## Mus musculus Csnk2b (Casein kinase II subunit beta) (entries 1 to 213 of 426)

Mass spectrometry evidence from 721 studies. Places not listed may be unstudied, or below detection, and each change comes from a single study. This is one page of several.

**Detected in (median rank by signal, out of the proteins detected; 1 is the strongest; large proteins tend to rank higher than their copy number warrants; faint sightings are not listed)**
• MIN6 cells; rank 500 of 5600 (2 studies, 470 to 530)
• Hoxb8 progenitor cells; rank 490 of 4800 (1 study)
• CGR8 cells; rank 600 of 6000 (1 study)
• pluripotent stem cells; rank 660 of 7000 (1 study)
• round spermatids; rank 620 of 6100 (2 studies, 570 to 680)
• primary neurons; rank 790 of 9200 (1 study)
• mini-oocytes; rank 650 of 6000 (1 study)
• mIMCD-3 cells; rank 610 of 5100 (2 studies, 430 to 790)
• type II pneumocytes; rank 350 of 1600 (1 study)
• Neuro-2a cells; rank 660 of 5200 (4 studies, 420 to 1300)
• activated T cells; rank 450 of 2300 (1 study)
• sperm; rank 620 of 4200 (3 studies, 530 to 750)
• pancreatic cancer cells; rank 840 of 7100 (1 study)
• bone marrow inflammatory monocytes; rank 830 of 6700 (1 study)
• dentate gyrus granule cell layer; rank 630 of 3700 (1 study)
• induced regulatory T cells; rank 640 of 3800 (1 study)
• head; rank 800 of 5800 (1 study)
• spinal cord stem cell cultures; rank 750 of 4900 (1 study)
• blood progenitor cells; rank 990 of 8300 (1 study)
• testis; rank 820 of 5500 (8 studies, middle half 710 to 1100)
• CD8+ T cells; rank 910 of 6500 (15 studies, middle half 850 to 1200)
• spermatocytes; rank 950 of 7000 (1 study)
• posterior presomitic mesoderm; rank 980 of 7400 (1 study)
• kidney medullary cells; rank 750 of 4200 (1 study)
• anterior presomitic mesoderm; rank 1000 of 7500 (1 study)
• hepatoma cells; rank 1100 of 8600 (1 study)
• peritoneal macrophages; rank 960 of 6800 (1 study)
• BV-2 cells; rank 920 of 6000 (5 studies, 290 to 1700)
• lung neutrophils; rank 760 of 4200 (1 study)
• Hepa 1-6 cells; rank 930 of 6100 (2 studies, 630 to 1200)
• small cell lung cancer cells; rank 900 of 5700 (1 study)
• preCFU-E bone marrow progenitors; rank 800 of 4400 (1 study)
• retinal progenitor cells; rank 830 of 4700 (1 study)
• hippocampal CA pyramidal cell layer; rank 740 of 3800 (1 study)
• renal proximal tubule cells; rank 550 of 2000 (1 study)
• gastruloids; rank 870 of 5000 (1 study)
• somites; rank 1100 of 7500 (1 study)
• CLU177 cells; rank 800 of 4100 (1 study)
• cardiac outflow tract; rank 980 of 6200 (1 study)
• C2C12 cells; rank 1100 of 7200 (1 study)
• J774A.1 cells; rank 980 of 5900 (1 study)
• neural stem cells; rank 810 of 4000 (3 studies, 450 to 1100)
• leukemia stem cells; rank 1000 of 6100 (2 studies, 590 to 1400)
• liver-recruited macrophages; rank 890 of 4600 (1 study)
• CD4+ T cells; rank 1100 of 6600 (8 studies, middle half 820 to 1500)
• intestinal epithelial cells; rank 1100 of 7300 (1 study)
• embryonic stem cells; rank 940 of 5000 (25 studies, middle half 790 to 1300)
• BMA3.1A7 cells; rank 1000 of 5500 (1 study)
• pancreatic epithelial cells; rank 1000 of 5400 (1 study)
• MutuDC cells; rank 1100 of 6400 (1 study)
• pre-B cells; rank 750 of 3000 (2 studies, 730 to 780)
• neural retina; rank 1100 of 6200 (2 studies, 840 to 1300)
• cortex; rank 700 of 2500 (3 studies, 640 to 900)
• LM3 cells; rank 1100 of 5800 (1 study)
• cerebral cortex; rank 940 of 4500 (15 studies, middle half 910 to 1400)
• hematopoietic progenitor cells; rank 1100 of 6600 (1 study)
• lung adenocarcinoma cells; rank 1000 of 5500 (1 study)
• cortical neurons; rank 980 of 4900 (9 studies, middle half 770 to 1500)
• ovary; rank 1200 of 6900 (2 studies, 750 to 1600)
• dorsal root ganglion; rank 1300 of 7900 (3 studies, 1100 to 2200)
• rod photoreceptors; rank 460 of 1100 (1 study)
• Hoxb8-derived neutrophils; rank 900 of 3900 (1 study)
• γδT17 cells; rank 1100 of 6100 (1 study)
• thymus; rank 1300 of 7800 (3 studies, 1000 to 1500)
• hippocampal neurons; rank 1200 of 7300 (2 studies)
• small intestine; rank 1200 of 6900 (1 study)
• IMG microglial cells; rank 1300 of 7700 (2 studies, 1200 to 1400)
• olfactory bulb; rank 890 of 3600 (3 studies, 780 to 1600)
• jejunum; rank 1100 of 5400 (3 studies, 660 to 1300)
• astrocytes; rank 1200 of 6800 (2 studies, 590 to 1900)
• blastocyst; rank 970 of 4200 (5 studies, 730 to 1500)
• fibroblasts; rank 1200 of 6400 (2 studies, 870 to 1500)
• activated B cells; rank 1300 of 7800 (2 studies, 1100 to 1600)
• bone marrow; rank 1000 of 4400 (4 studies, 830 to 2700)
• paw skin; rank 1300 of 6900 (2 studies, 1200 to 1300)
• forearm bone; rank 1200 of 6400 (1 study)
• microglia; rank 1200 of 6100 (8 studies, middle half 940 to 1300)
• hippocampus; rank 980 of 4100 (43 studies, middle half 830 to 1200)
• primary myoblasts; rank 1100 of 5000 (2 studies, 920 to 1300)
• neocortex; rank 1100 of 5100 (1 study)
• spermatogonia; rank 1200 of 5900 (2 studies, 980 to 1400)
• C2C12 myoblasts; rank 640 of 1700 (1 study)
• podocytes; rank 1200 of 5500 (2 studies, 1100 to 1200)
• calvarial osteoblasts; rank 1100 of 4800 (1 study)
• skin; rank 1100 of 5100 (2 studies, 950 to 1300)
• mammary tumor cells; rank 830 of 2800 (2 studies, 750 to 920)
• brain; rank 1100 of 4700 (44 studies, middle half 870 to 1500)
• Hoxb8-derived macrophages; rank 1100 of 5100 (2 studies, 1000 to 1200)
• preMegE bone marrow progenitors; rank 1000 of 4200 (1 study)
• splenic red pulp macrophages; rank 1300 of 6400 (1 study)
• B16-F10 cells; rank 1400 of 7400 (1 study)
• AML cells; rank 1200 of 5600 (1 study)
• RIL-175 cells; rank 710 of 1900 (1 study)
• NIH-3T3 cells; rank 1100 of 4600 (8 studies, middle half 850 to 1600)
• embryonic fibroblasts; rank 1100 of 4800 (26 studies, middle half 920 to 1600)
• hypothalamus; rank 980 of 3600 (8 studies, middle half 940 to 1100)
• cerebellum; rank 970 of 3500 (12 studies, middle half 640 to 1300)
• brainstem; rank 1200 of 5000 (2 studies, 970 to 1300)
• E0771 cells; rank 1300 of 6000 (1 study)
• ML-1 cells; rank 1400 of 7000 (1 study)
• cytotoxic T cells; rank 1300 of 6600 (5 studies, 920 to 1400)
• cultured microglia; rank 1400 of 7000 (1 study)
• cortical cultures (Mus musculus with Human alphaherpesvirus 1); rank 1100 of 4100 (1 study)
• Pfa1 embryonic fibroblasts; rank 730 of 1900 (1 study)
• natural killer cells; rank 1100 of 4600 (2 studies, 950 to 1300)
• lineage-negative bone marrow cells; rank 1100 of 4000 (1 study)
• cortical neurons (Mus musculus with West Nile virus); rank 1200 of 4800 (1 study)
• intestine; rank 1500 of 7600 (3 studies, 1000 to 1900)
• pelvis; rank 1300 of 6100 (1 study)
• nucleus accumbens; rank 730 of 1900 (3 studies, 660 to 1500)
• RAW264.7 cells; rank 1200 of 5100 (4 studies, 1000 to 1400)
• femur; rank 1300 of 6200 (1 study)
• spleen T cells; rank 990 of 3300 (1 study)
• GT1-7 cells; rank 1000 of 3700 (1 study)
• striatum; rank 1200 of 5100 (9 studies, middle half 800 to 1900)
• stomach; rank 1500 of 7700 (3 studies, 1200 to 2800)
• cortical GFP-negative cells; rank 1200 of 4700 (1 study)
• MPC3 cells; rank 870 of 2500 (1 study)
• neuroblastoma tumor; rank 1600 of 8200 (2 studies, 1500 to 1700)
• pericytes; rank 1200 of 5000 (1 study)
• frontal cortex; rank 1300 of 5400 (2 studies, 770 to 1800)
• Ba/F3 cells; rank 1200 of 4900 (3 studies, 1000 to 1400)
• hippocampal graft (Homo sapiens with Mus musculus); rank 1600 of 7600 (1 study)
• bone marrow pro/pre-B cells; rank 1200 of 4200 (1 study)
• thalamus; rank 1300 of 5200 (2 studies, 820 to 1800)
• embryonic cerebral cortex; rank 1400 of 6200 (2 studies, 1300 to 1600)
• 8-cell embryo; rank 1100 of 3900 (2 studies, 1000 to 1200)
• cancer-associated fibroblasts; rank 1300 of 5500 (1 study)
• activated splenocytes; rank 1300 of 5000 (1 study)
• cone photoreceptors; rank 610 of 1100 (1 study)
• mesangial cells; rank 1100 of 3500 (1 study)
• retina; rank 1100 of 3800 (12 studies, middle half 900 to 1300)
• 4-cell embryo; rank 1100 of 3600 (2 studies, 940 to 1300)
• motor cortex; rank 850 of 2100 (1 study)
• bEnd.3 cells; rank 1400 of 5300 (2 studies, 1300 to 1400)
• LSK hematopoietic stem and progenitor cells; rank 730 of 1500 (1 study)
• late 2-cell embryo; rank 1400 of 5200 (2 studies, 1200 to 1500)
• C2C12 myotubes; rank 1200 of 3700 (4 studies, 570 to 1700)
• forepaw; rank 1100 of 3500 (1 study)
• cortical thymic epithelial cells; rank 1100 of 2900 (1 study)
• cortical cultures; rank 1300 of 4200 (1 study)
• lymph node T cells; rank 1600 of 7000 (1 study)
• cortico-hippocampal neurons; rank 1200 of 3800 (1 study)
• peritoneal mast cells; rank 1300 of 4700 (1 study)
• activated CD4+ T cells; rank 1300 of 4600 (2 studies, 1300 to 1400)
• lens fiber cells; rank 950 of 2300 (1 study)
• Paneth cells; rank 1300 of 4600 (1 study)
• caudate putamen; rank 760 of 1500 (1 study)
• hepatocytes; rank 1400 of 5300 (4 studies, 840 to 2300)
• morula; rank 1100 of 3300 (3 studies, 960 to 1300)
• peritoneal exudate cells; rank 1400 of 4700 (1 study)
• MEF cells; rank 1400 of 5100 (1 study)
• medial forebrain bundle; rank 760 of 1500 (1 study)
• T cells; rank 1600 of 6100 (3 studies, 1100 to 2400)
• dentate gyrus; rank 1300 of 3800 (2 studies, 1000 to 1500)
• MII oocytes; rank 1500 of 5200 (3 studies, 1100 to 2300)
• adipose tissue; rank 1600 of 6500 (1 study)
• mixed forebrain culture; rank 1200 of 3300 (1 study)
• immortalized macrophages; rank 1400 of 4900 (1 study)
• pancreatic islets; rank 1600 of 5900 (5 studies, 790 to 1700)
• iKras PDAC cells; rank 1500 of 5100 (1 study)
• spinal cord neural stem cells; rank 1500 of 5400 (1 study)
• fetal liver HSPCs; rank 1300 of 3800 (1 study)
• lens; rank 1200 of 3100 (2 studies, 1100 to 1200)
• oocytes; rank 1100 of 2800 (6 studies, 740 to 2200)
• bone marrow monocytes; rank 1300 of 4100 (1 study)
• brain endothelial cells; rank 1500 of 4900 (4 studies, 1100 to 1800)
• sciatic nerve; rank 1600 of 5500 (6 studies, 1300 to 1900)
• primary hepatocytes; rank 1500 of 4900 (2 studies, 850 to 2100)
• lung; rank 1600 of 6000 (16 studies, middle half 1400 to 2200)
• inhibitory forebrain neurons; rank 1300 of 3800 (1 study)
• Paneth cells (Mus musculus with Salmonella enterica); rank 1400 of 4600 (1 study)
• prefrontal cortex; rank 1600 of 5600 (4 studies, 720 to 2800)
• 1-cell embryo; rank 1100 of 2500 (1 study)
• lung tumor; rank 1500 of 5000 (2 studies, 1500 to 1600)
• marginal zone B cells; rank 1500 of 4900 (1 study)
• splenic marginal zone B cells; rank 1500 of 4900 (1 study)
• neural progenitor cells; rank 1500 of 4600 (2 studies, 1200 to 1700)
• immortalized bone marrow-derived macrophages; rank 1400 of 4400 (5 studies, 800 to 1500)
• full-grown oocytes; rank 1000 of 2200 (1 study)
• bone marrow neutrophils; rank 1400 of 4000 (3 studies, 1300 to 1900)
• glomerular endothelial cells; rank 1400 of 4000 (1 study)
• 3T3-L1 adipocytes; rank 1200 of 3000 (1 study)
• muscle-tendon junction; rank 1300 of 3400 (1 study)
• reticulocytes; rank 970 of 2000 (1 study)
• spinal cord; rank 1300 of 3400 (4 studies, 1100 to 1400)
• AML12 cells; rank 1400 of 4100 (3 studies, 990 to 1700)
• 2-cell embryo; rank 940 of 1800 (2 studies, 920 to 970)
• skeletal muscle fibers; rank 890 of 1700 (2 studies, 870 to 910)
• mast cells; rank 1800 of 6600 (1 study)
• pancreatic cancer organoids; rank 1600 of 5100 (1 study)
• T-cell blasts; rank 1400 of 4100 (1 study)
• glomerulus; rank 1400 of 4200 (3 studies, 1100 to 1600)
• soleus muscle; rank 1500 of 4800 (5 studies, 1300 to 2200)
• glomeruli; rank 2200 of 9700 (1 study)
• splenic CD4+ T cells; rank 920 of 1700 (1 study)
• intestinal organoids; rank 1500 of 4600 (3 studies, 920 to 2000)
• TtT/GF cells; rank 1000 of 2000 (1 study)
• NCU10K cells; rank 1400 of 3600 (1 study)
• embryo; rank 1700 of 5400 (2 studies, 710 to 2600)
• cultured hippocampal neurons; rank 1500 of 4400 (1 study)
• gonadal adipose tissue; rank 1800 of 6400 (1 study)
• liver sinusoidal endothelial cells; rank 1900 of 6500 (1 study)
• spleen; rank 1800 of 6300 (12 studies, middle half 1300 to 2000)
• large intestine; rank 2000 of 7300 (1 study)
• preosteoclasts; rank 1700 of 5600 (1 study)
• naive CD8+ T cells; rank 1600 of 4700 (2 studies, 1200 to 2000)
• B16 cells; rank 1800 of 5600 (1 study)
• medial prefrontal cortex; rank 1200 of 2400 (1 study)
• calvaria; rank 1600 of 4600 (1 study)
• NSC-34 cells; rank 1900 of 6300 (1 study)
• spleen B cells; rank 1800 of 5900 (2 studies, 1300 to 2400)
• ventral mesencephalon; rank 910 of 1500 (1 study)